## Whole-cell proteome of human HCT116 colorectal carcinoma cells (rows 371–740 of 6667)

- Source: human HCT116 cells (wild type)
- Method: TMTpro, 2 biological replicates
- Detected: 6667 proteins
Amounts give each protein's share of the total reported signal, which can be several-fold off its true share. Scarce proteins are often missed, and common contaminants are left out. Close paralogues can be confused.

Cullin-1 (CUL1): 540 ppm; Multidrug resistance-associated protein 1 (ABCC1): 540 ppm; ATP-dependent RNA helicase DDX24 (DDX24): 540 ppm; Delta-1-pyrroline-5-carboxylate synthase (ALDH18A1): 540 ppm; GTP-binding nuclear protein Ran (RAN): 540 ppm; Protein O-GlcNAcase (OGA): 540 ppm; Periodic tryptophan protein 2 homolog (PWP2): 540 ppm; Lactoylglutathione lyase (GLO1): 540 ppm; Calpain-2 catalytic subunit (CAPN2): 540 ppm; 26S proteasome regulatory subunit 8 (PSMC5): 540 ppm; Utrophin (UTRN): 540 ppm; Eukaryotic initiation factor 4A-I (EIF4A1): 540 ppm; Inorganic pyrophosphatase (PPA1): 540 ppm; Golgin subfamily B member 1 (GOLGB1): 530 ppm; Peptidyl-prolyl cis-trans isomerase B (PPIB): 530 ppm; Large ribosomal subunit protein eL24 (RPL24): 530 ppm; Pre-mRNA-processing factor 6 (PRPF6): 530 ppm; Transducin beta-like protein 3 (TBL3): 530 ppm.
High mobility group protein HMG-I/HMG-Y (HMGA1): 530 ppm; Early endosome antigen 1 (EEA1): 530 ppm; Xaa-Pro aminopeptidase 1 (XPNPEP1): 530 ppm; Galectin-1 (LGALS1): 520 ppm; Eukaryotic translation initiation factor 3 subunit E (EIF3E): 520 ppm; Probable ATP-dependent RNA helicase DDX27 (DDX27): 520 ppm; 14-3-3 protein theta (YWHAQ): 520 ppm; rRNA 2'-O-methyltransferase fibrillarin (FBL): 520 ppm; Epiplakin (EPPK1): 520 ppm; Probable ATP-dependent RNA helicase DDX5 (DDX5): 520 ppm; Protein SET (SET): 520 ppm; Tight junction protein 1 (TJP1): 520 ppm; Glycogen phosphorylase, brain form (PYGB): 520 ppm; General vesicular transport factor p115 (USO1): 520 ppm; STE20/SPS1-related proline-alanine-rich protein kinase (STK39): 520 ppm; Replication protein A 70 kDa DNA-binding subunit (RPA1): 520 ppm; U3 small nucleolar RNA-associated protein 6 homolog (UTP6): 520 ppm; Cytosolic acyl coenzyme A thioester hydrolase (ACOT7): 520 ppm.
Ras-related protein Rab-7a (RAB7A): 510 ppm; DNA mismatch repair protein Msh2 (MSH2): 510 ppm; Small ribosomal subunit protein eS8 (RPS8): 510 ppm; General transcription factor IIF subunit 2 (GTF2F2): 510 ppm; Gem-associated protein 5 (GEMIN5): 510 ppm; Monofunctional C1-tetrahydrofolate synthase, mitochondrial (MTHFD1L): 510 ppm; Unconventional myosin-Ib (MYO1B): 510 ppm; Serine/threonine-protein phosphatase 2A 65 kDa regulatory subunit A alpha isoform (PPP2R1A): 510 ppm; Proteasome subunit alpha type-5 (PSMA5): 510 ppm; Very long-chain specific acyl-CoA dehydrogenase, mitochondrial (ACADVL): 510 ppm; SWI/SNF-related matrix-associated actin-dependent regulator of chromatin subfamily A member 5 (SMARCA5): 510 ppm; Triosephosphate isomerase (TPI1): 510 ppm; Protein unc-45 homolog A (UNC45A): 510 ppm; Eukaryotic translation initiation factor 3 subunit H (EIF3H): 510 ppm; Rho-associated protein kinase 2 (ROCK2): 500 ppm; Glycerol-3-phosphate dehydrogenase, mitochondrial (GPD2): 500 ppm; Protein SGT1 homolog (SUGT1): 500 ppm; Serine-threonine kinase receptor-associated protein (STRAP): 500 ppm.
EH domain-containing protein 4 (EHD4): 500 ppm; Trifunctional enzyme subunit alpha, mitochondrial (HADHA): 500 ppm; Small ribosomal subunit protein uS17 (RPS11): 500 ppm; Melanoma-associated antigen B2 (MAGEB2): 500 ppm; Protein flightless-1 homolog (FLII): 500 ppm; Polyadenylate-binding protein 4 (PABPC4): 500 ppm; Nucleolar protein 58 (NOP58): 500 ppm; Ubiquitin-associated protein 2-like (UBAP2L): 500 ppm; Eukaryotic translation initiation factor 3 subunit I (EIF3I): 500 ppm; Radixin (RDX): 500 ppm; Lysine--tRNA ligase (KARS1): 490 ppm; AP-2 complex subunit beta (AP2B1): 490 ppm; tRNA methyltransferase 10 homolog C (TRMT10C): 490 ppm; Hsp90 co-chaperone Cdc37 (CDC37): 490 ppm; Integrin beta-1 (ITGB1): 490 ppm; Transportin-1 (TNPO1): 490 ppm; Mitochondrial inner membrane m-AAA protease component AFG3L2 (AFG3L2): 490 ppm; Serine/threonine-protein kinase PAK 2 (PAK2): 490 ppm.
ATP-dependent RNA helicase DHX30 (DHX30): 490 ppm; Heterogeneous nuclear ribonucleoprotein F (HNRNPF): 490 ppm; Large ribosomal subunit protein uL11 (RPL12): 490 ppm; Alcohol dehydrogenase class-3 (ADH5): 490 ppm; Nuclear autoantigenic sperm protein (NASP): 490 ppm; Apoptotic chromatin condensation inducer in the nucleus (ACIN1): 490 ppm; Glutamine--tRNA ligase (QARS1): 490 ppm; [Pyruvate dehydrogenase [acetyl-transferring]]-phosphatase 1, mitochondrial (PDP1): 490 ppm; Dihydrolipoyllysine-residue acetyltransferase component of pyruvate dehydrogenase complex, mitochondrial (DLAT): 490 ppm; Histone H1.4 (H1-4): 490 ppm; E3 ubiquitin-protein ligase TRIP12 (TRIP12): 480 ppm; DNA (cytosine-5)-methyltransferase 1 (DNMT1): 480 ppm; Heterogeneous nuclear ribonucleoprotein H (HNRNPH1): 480 ppm; Heterogeneous nuclear ribonucleoprotein A1 (HNRNPA1): 480 ppm; Protein SON (SON): 480 ppm; Serine/arginine-rich splicing factor 1 (SRSF1): 480 ppm; Parkinson disease protein 7 (PARK7): 480 ppm; Peroxisomal multifunctional enzyme type 2 (HSD17B4): 480 ppm.
Matrin-3 (MATR3): 480 ppm; Destrin (DSTN): 480 ppm; 26S proteasome non-ATPase regulatory subunit 3 (PSMD3): 470 ppm; Ubiquitin carboxyl-terminal hydrolase 5 (USP5): 470 ppm; Acidic leucine-rich nuclear phosphoprotein 32 family member E (ANP32E): 470 ppm; ESF1 homolog (ESF1): 470 ppm; Small ribosomal subunit protein uS7 (RPS5): 470 ppm; Serine/threonine-protein kinase mTOR (MTOR): 470 ppm; Elongation factor 1-delta (EEF1D): 470 ppm; Unconventional myosin-Ic (MYO1C): 470 ppm; Glutathione reductase, mitochondrial (GSR): 470 ppm; DNA replication licensing factor MCM7 (MCM7): 470 ppm; Large ribosomal subunit protein eL33 (RPL35A): 470 ppm; 26S proteasome regulatory subunit 4 (PSMC1): 470 ppm; Nck-associated protein 1 (NCKAP1): 470 ppm; E3 ubiquitin-protein ligase HUWE1 (HUWE1): 460 ppm; Integrin beta-4 (ITGB4): 460 ppm; Stomatin-like protein 2, mitochondrial (STOML2): 460 ppm.
NADH-ubiquinone oxidoreductase 75 kDa subunit, mitochondrial (NDUFS1): 460 ppm; Calpastatin (CAST): 460 ppm; Clustered mitochondria protein homolog (CLUH): 460 ppm; SH3 domain-containing kinase-binding protein 1 (SH3KBP1): 460 ppm; Splicing factor, proline- and glutamine-rich (SFPQ): 460 ppm; Coatomer subunit gamma-1 (COPG1): 460 ppm; Intermembrane lipid transfer protein VPS13C (VPS13C): 460 ppm; Triokinase/FMN cyclase (TKFC): 460 ppm; UDP-glucose:glycoprotein glucosyltransferase 1 (UGGT1): 460 ppm; Peroxiredoxin-5, mitochondrial (PRDX5): 460 ppm; Glucosidase 2 subunit beta (PRKCSH): 460 ppm; Tripartite motif-containing protein 72 (TRIM72): 450 ppm; Leucine-rich repeat-containing protein 59 (LRRC59): 450 ppm; NADP-dependent malic enzyme (ME1): 450 ppm; Cullin-3 (CUL3): 450 ppm; DnaJ homolog subfamily A member 2 (DNAJA2): 450 ppm; DnaJ homolog subfamily C member 7 (DNAJC7): 450 ppm; ATP-dependent RNA helicase DDX42 (DDX42): 450 ppm.
CD44 antigen (CD44): 450 ppm; Heat shock protein beta-1 (HSPB1): 450 ppm; (E3-independent) E2 ubiquitin-conjugating enzyme (UBE2O): 450 ppm; Shootin-1 (SHTN1): 450 ppm; Methionine--tRNA ligase, cytoplasmic (MARS1): 450 ppm; Translationally-controlled tumor protein (TPT1): 450 ppm; Proteasome activator complex subunit 3 (PSME3): 450 ppm; Non-selective voltage-gated ion channel VDAC3 (VDAC3): 450 ppm; Nucleoside diphosphate kinase A (NME1): 440 ppm; Ubiquitin carboxyl-terminal hydrolase 15 (USP15): 440 ppm; Tripeptidyl-peptidase 2 (TPP2): 440 ppm; Rho GTPase-activating protein 18 (ARHGAP18): 440 ppm; Dystonin (DST): 440 ppm; Large ribosomal subunit protein eL6 (RPL6): 440 ppm; Protein LYRIC (MTDH): 440 ppm; Signal recognition particle subunit SRP68 (SRP68): 440 ppm; V-type proton ATPase catalytic subunit A (ATP6V1A): 440 ppm; Peroxiredoxin-2 (PRDX2): 440 ppm.
Filamin-C (FLNC): 440 ppm; Heterogeneous nuclear ribonucleoprotein L (HNRNPL): 440 ppm; Succinate--CoA ligase [GDP-forming] subunit beta, mitochondrial (SUCLG2): 440 ppm; Cytoskeleton-associated protein 4 (CKAP4): 430 ppm; UV excision repair protein RAD23 homolog B (RAD23B): 430 ppm; Mediator of DNA damage checkpoint protein 1 (MDC1): 430 ppm; Catenin delta-1 (CTNND1): 430 ppm; E3 ubiquitin-protein ligase RNF213 (RNF213): 430 ppm; CD109 antigen (CD109): 430 ppm; Coatomer subunit beta' (COPB2): 430 ppm; Tryptophan--tRNA ligase, cytoplasmic (WARS1): 430 ppm; Small ribosomal subunit protein eS12 (RPS12): 430 ppm; Ras-related protein Rab-10 (RAB10): 430 ppm; GrpE protein homolog 1, mitochondrial (GRPEL1): 430 ppm; Eukaryotic translation initiation factor 2 subunit 1 (EIF2S1): 430 ppm; Exportin-7 (XPO7): 420 ppm; WD repeat-containing protein 75 (WDR75): 420 ppm; Hepatoma-derived growth factor (HDGF): 420 ppm.
Splicing factor 3A subunit 1 (SF3A1): 420 ppm; 14-3-3 protein eta (YWHAH): 420 ppm; Golgi-specific brefeldin A-resistance guanine nucleotide exchange factor 1 (GBF1): 420 ppm; Cleavage and polyadenylation specificity factor subunit 1 (CPSF1): 420 ppm; Aspartate--tRNA ligase, cytoplasmic (DARS1): 420 ppm; UDP-glucose 6-dehydrogenase (UGDH): 420 ppm; Heterogeneous nuclear ribonucleoprotein D0 (HNRNPD): 420 ppm; Large ribosomal subunit protein eL20 (RPL18A): 420 ppm; La-related protein 1 (LARP1): 420 ppm; Far upstream element-binding protein 2 (KHSRP): 420 ppm; Cell growth-regulating nucleolar protein (LYAR): 420 ppm; Peptidyl-prolyl cis-trans isomerase H (PPIH): 420 ppm; SUMO-activating enzyme subunit 2 (UBA2): 420 ppm; BAR/IMD domain-containing adapter protein 2 (BAIAP2): 420 ppm; 26S proteasome non-ATPase regulatory subunit 12 (PSMD12): 420 ppm; Histidine--tRNA ligase, cytoplasmic (HARS1): 420 ppm; Pumilio homolog 3 (PUM3): 420 ppm; Dedicator of cytokinesis protein 5 (DOCK5): 410 ppm.
Nucleoporin p54 (NUP54): 410 ppm; Eukaryotic translation initiation factor 5 (EIF5): 410 ppm; GTPase-activating protein and VPS9 domain-containing protein 1 (GAPVD1): 410 ppm; Proteasome subunit alpha type-6 (PSMA6): 410 ppm; Poly(U)-binding-splicing factor PUF60 (PUF60): 410 ppm; Large ribosomal subunit protein eL21 (RPL21): 410 ppm; Aldo-keto reductase family 1 member A1 (AKR1A1): 410 ppm; Proteasome subunit alpha type-7 (PSMA7): 410 ppm; Annexin A11 (ANXA11): 410 ppm; THO complex subunit 2 (THOC2): 410 ppm; Regulator of chromosome condensation (RCC1): 410 ppm; Citrate synthase, mitochondrial (CS): 410 ppm; Aconitate hydratase, mitochondrial (ACO2): 410 ppm; Transportin-3 (TNPO3): 410 ppm; Protein PRRC2C (PRRC2C): 410 ppm; Caprin-1 (CAPRIN1): 410 ppm; Large ribosomal subunit protein uL6 (RPL9): 410 ppm; Thioredoxin domain-containing protein 5 (TXNDC5): 410 ppm.
Vacuolar protein sorting-associated protein 35 (VPS35): 400 ppm; N-alpha-acetyltransferase 25, NatB auxiliary subunit (NAA25): 400 ppm; Eukaryotic translation initiation factor 3 subunit M (EIF3M): 400 ppm; Serine/arginine repetitive matrix protein 2 (SRRM2): 400 ppm; RNA-binding protein 12 (RBM12): 400 ppm; Pyrroline-5-carboxylate reductase 1, mitochondrial (PYCR1): 400 ppm; Exosome complex component 10 (EXOSC10): 400 ppm; pre-rRNA 2'-O-ribose RNA methyltransferase FTSJ3 (FTSJ3): 400 ppm; Eukaryotic initiation factor 4A-III (EIF4A3): 400 ppm; Transformation/transcription domain-associated protein (TRRAP): 400 ppm; Tyrosine-protein kinase BAZ1B (BAZ1B): 400 ppm; Signal recognition particle subunit SRP54 (SRP54): 400 ppm; Coatomer subunit delta (ARCN1): 400 ppm; Succinate--CoA ligase [ADP-forming] subunit beta, mitochondrial (SUCLA2): 400 ppm; Unconventional myosin-Ie (MYO1E): 400 ppm; AP-3 complex subunit delta-1 (AP3D1): 400 ppm; Parathymosin (PTMS): 400 ppm; Golgin subfamily A member 4 (GOLGA4): 400 ppm.
Condensin complex subunit 1 (NCAPD2): 400 ppm; Plastin-3 (PLS3): 400 ppm; E3 ubiquitin/ISG15 ligase TRIM25 (TRIM25): 400 ppm; Prostaglandin E synthase 3 (PTGES3): 390 ppm; Ubiquitin carboxyl-terminal hydrolase isozyme L5 (UCHL5): 390 ppm; Coronin-1C (CORO1C): 390 ppm; Coactosin-like protein (COTL1): 390 ppm; Neurolysin, mitochondrial (NLN): 390 ppm; Thioredoxin reductase 1, cytoplasmic (TXNRD1): 390 ppm; Non-POU domain-containing octamer-binding protein (NONO): 390 ppm; Elongator complex protein 1 (ELP1): 390 ppm; Enhancer of mRNA-decapping protein 4 (EDC4): 390 ppm; Beta-hexosaminidase subunit beta (HEXB): 390 ppm; Bifunctional 3'-phosphoadenosine 5'-phosphosulfate synthase 1 (PAPSS1): 390 ppm; Tyrosine-protein phosphatase non-receptor type 11 (PTPN11): 390 ppm; Nuclear pore complex protein Nup107 (NUP107): 390 ppm; E3 ubiquitin-protein ligase UBR5 (UBR5): 390 ppm; Pseudouridylate synthase 7 homolog (PUS7): 390 ppm.
CCAAT/enhancer-binding protein zeta (CEBPZ): 390 ppm; Protein phosphatase 1 regulatory subunit 12A (PPP1R12A): 390 ppm; ATP synthase peripheral stalk subunit OSCP, mitochondrial (ATP5PO): 390 ppm; Cullin-4B (CUL4B): 390 ppm; Nucleosome assembly protein 1-like 4 (NAP1L4): 390 ppm; Golgin subfamily A member 3 (GOLGA3): 390 ppm; Aminoacyl tRNA synthase complex-interacting multifunctional protein 1 (AIMP1): 390 ppm; Serrate RNA effector molecule homolog (SRRT): 380 ppm; Calumenin (CALU): 380 ppm; Cleavage stimulation factor subunit 3 (CSTF3): 380 ppm; Acyl-coenzyme A thioesterase 9, mitochondrial (ACOT9): 380 ppm; SWI/SNF complex subunit SMARCC1 (SMARCC1): 380 ppm; Dynamin-like GTPase OPA1, mitochondrial (OPA1): 380 ppm; Sorbitol dehydrogenase (SORD): 380 ppm; Dynein axonemal assembly factor 5 (DNAAF5): 380 ppm; Epithelial cell adhesion molecule (EPCAM): 380 ppm; Histone H1.2 (H1-2): 380 ppm; RNA cytosine C(5)-methyltransferase NSUN2 (NSUN2): 380 ppm.
NAD(P)H dehydrogenase [quinone] 1 (NQO1): 380 ppm; Leucine-rich repeat-containing protein 47 (LRRC47): 380 ppm; Serpin B9 (SERPINB9): 380 ppm; Paired amphipathic helix protein Sin3a (SIN3A): 380 ppm; Large ribosomal subunit protein eL30 (RPL30): 380 ppm; Electron transfer flavoprotein subunit beta (ETFB): 380 ppm; Phosphoglycerate mutase 1 (PGAM1): 380 ppm; U3 small nucleolar ribonucleoprotein protein MPP10 (MPHOSPH10): 380 ppm; Peptidyl-prolyl cis-trans isomerase FKBP5 (FKBP5): 370 ppm; Pre-mRNA-processing factor 40 homolog A (PRPF40A): 370 ppm; Eukaryotic translation initiation factor 3 subunit G (EIF3G): 370 ppm; Asparagine--tRNA ligase, cytoplasmic (NARS1): 370 ppm; Ribosome biogenesis regulatory protein homolog (RRS1): 370 ppm; Small ribosomal subunit protein uS12 (RPS23): 370 ppm; DnaJ homolog subfamily B member 1 (DNAJB1): 370 ppm; Ubiquitin carboxyl-terminal hydrolase 9X (USP9X): 370 ppm; Probable ATP-dependent RNA helicase DDX10 (DDX10): 370 ppm; D-3-phosphoglycerate dehydrogenase (PHGDH): 370 ppm.
Regulator of nonsense transcripts 1 (UPF1): 370 ppm; Probable ATP-dependent RNA helicase DDX6 (DDX6): 370 ppm; SH3 domain-binding protein 1 (SH3BP1): 370 ppm; Tubulin alpha-4A chain (TUBA4A): 370 ppm; WD repeat-containing protein 44 (WDR44): 370 ppm; Large ribosomal subunit protein bL12m (MRPL12): 370 ppm; F-actin-capping protein subunit beta (CAPZB): 370 ppm; S-formylglutathione hydrolase (ESD): 360 ppm; 2-oxoglutarate dehydrogenase complex component E1 (OGDH): 360 ppm; Alpha-actinin-1 (ACTN1): 360 ppm; AP-2 complex subunit alpha-1 (AP2A1): 360 ppm; Nardilysin (NRDC): 360 ppm; Eukaryotic translation initiation factor 2A (EIF2A): 360 ppm; Fanconi anemia group I protein (FANCI): 360 ppm; Isocitrate dehydrogenase [NADP] cytoplasmic (IDH1): 360 ppm; DnaJ homolog subfamily C member 13 (DNAJC13): 360 ppm; ELKS/Rab6-interacting/CAST family member 1 (ERC1): 360 ppm; Ataxin-2-like protein (ATXN2L): 360 ppm.
RNA-binding protein 25 (RBM25): 360 ppm; 14-3-3 protein gamma (YWHAG): 360 ppm; Acetyl-CoA acetyltransferase, mitochondrial (ACAT1): 360 ppm; Platelet-activating factor acetylhydrolase IB subunit beta (PAFAH1B1): 360 ppm; Nucleolar protein 11 (NOL11): 360 ppm; Pyrroline-5-carboxylate reductase 2 (PYCR2): 360 ppm; 26S proteasome non-ATPase regulatory subunit 4 (PSMD4): 360 ppm; Prefoldin subunit 3 (VBP1): 360 ppm; Adenosine kinase (ADK): 360 ppm; Probable ATP-dependent RNA helicase DDX52 (DDX52): 360 ppm; Scaffold attachment factor B1 (SAFB): 360 ppm; Activating signal cointegrator 1 complex subunit 3 (ASCC3): 360 ppm; Tubulin--tyrosine ligase-like protein 12 (TTLL12): 360 ppm; Transcription elongation factor SPT5 (SUPT5H): 360 ppm; Cytoplasmic aconitate hydratase (ACO1): 360 ppm; RNA-splicing ligase RtcB homolog (RTCB): 350 ppm; Transcription elongation factor SPT6 (SUPT6H): 350 ppm; SEC23-interacting protein (SEC23IP): 350 ppm.
Signal recognition particle subunit SRP72 (SRP72): 350 ppm; Small ribosomal subunit protein mS29 (DAP3): 350 ppm; Core histone macro-H2A.1 (MACROH2A1): 350 ppm; Rab GDP dissociation inhibitor alpha (GDI1): 350 ppm; WD repeat-containing protein 43 (WDR43): 350 ppm; Probable ATP-dependent RNA helicase DDX17 (DDX17): 350 ppm; WD repeat and HMG-box DNA-binding protein 1 (WDHD1): 350 ppm; Fructose-bisphosphate aldolase C (ALDOC): 350 ppm; Ubiquitin carboxyl-terminal hydrolase 11 (USP11): 350 ppm; 28S rRNA (cytosine(4447)-C(5))-methyltransferase (NOP2): 350 ppm; Exportin-T (XPOT): 350 ppm; CWF19-like protein 1 (CWF19L1): 350 ppm; Serine/threonine-protein kinase PRP4 homolog (PRP4K): 350 ppm; Deubiquitinating protein VCPIP1 (VCPIP1): 350 ppm; Large ribosomal subunit protein P1 (RPLP1): 350 ppm; Cytosolic non-specific dipeptidase (CNDP2): 350 ppm; Ribosome biogenesis protein WDR12 (WDR12): 350 ppm; Dynactin subunit 1 (DCTN1): 350 ppm.
Protein phosphatase 1G (PPM1G): 350 ppm; Proteasome subunit alpha type-1 (PSMA1): 350 ppm; 4-trimethylaminobutyraldehyde dehydrogenase (ALDH9A1): 350 ppm; Zinc finger RNA-binding protein (ZFR): 350 ppm; Ribosomal RNA processing protein 1 homolog B (RRP1B): 350 ppm; E3 UFM1-protein ligase 1 (UFL1): 340 ppm; Telomere-associated protein RIF1 (RIF1): 340 ppm; Fumarate hydratase, mitochondrial (FH): 340 ppm; Epidermal growth factor receptor kinase substrate 8-like protein 2 (EPS8L2): 340 ppm; ATP-binding cassette sub-family D member 3 (ABCD3): 340 ppm; Glutamine--fructose-6-phosphate aminotransferase [isomerizing] 1 (GFPT1): 340 ppm; Dual E2 ubiquitin-conjugating enzyme/E3 ubiquitin-protein ligase BIRC6 (BIRC6): 340 ppm; AP-1 complex subunit gamma-1 (AP1G1): 340 ppm; Integrin alpha-6 (ITGA6): 340 ppm; AP-1 complex subunit beta-1 (AP1B1): 340 ppm; Myosin-14 (MYH14): 340 ppm; Sorting nexin-5 (SNX5): 340 ppm; Small ribosomal subunit protein uS5m (MRPS5): 340 ppm.
Mitochondrial import receptor subunit TOM70 (TOMM70): 340 ppm; Serine/threonine-protein phosphatase 5 (PPP5C): 340 ppm; Adipogenesis regulatory factor (ADIRF): 340 ppm; Eukaryotic translation initiation factor 2 subunit 3 (EIF2S3): 340 ppm; Alpha-aminoadipic semialdehyde dehydrogenase (ALDH7A1): 340 ppm; THUMP domain-containing protein 1 (THUMPD1): 340 ppm; Procollagen galactosyltransferase 1 (COLGALT1): 340 ppm; Protein ELYS (AHCTF1): 340 ppm; Drebrin (DBN1): 340 ppm; KRR1 small subunit processome component homolog (KRR1): 340 ppm; Bystin (BYSL): 340 ppm; Spermine synthase (SMS): 340 ppm; Rho GDP-dissociation inhibitor 1 (ARHGDIA): 340 ppm; Protein AATF (AATF): 340 ppm; Lysine-specific demethylase 3B (KDM3B): 340 ppm; Splicing factor 3A subunit 3 (SF3A3): 340 ppm; General transcription factor 3C polypeptide 1 (GTF3C1): 340 ppm; Ubiquitin carboxyl-terminal hydrolase 10 (USP10): 340 ppm.
Pre-rRNA-processing protein TSR1 homolog (TSR1): 340 ppm; Eukaryotic translation initiation factor 3 subunit F (EIF3F): 340 ppm; 26S proteasome regulatory subunit 6B (PSMC4): 340 ppm; NHL repeat-containing protein 2 (NHLRC2): 340 ppm; Dihydrolipoyl dehydrogenase, mitochondrial (DLD): 340 ppm; U3 small nucleolar RNA-associated protein 4 homolog (UTP4): 330 ppm; Serine/threonine-protein phosphatase 6 regulatory subunit 3 (PPP6R3): 330 ppm; Ribosomal RNA small subunit methyltransferase NEP1 (EMG1): 330 ppm; CTP synthase 1 (CTPS1): 330 ppm; Small ribosomal subunit protein mS27 (MRPS27): 330 ppm.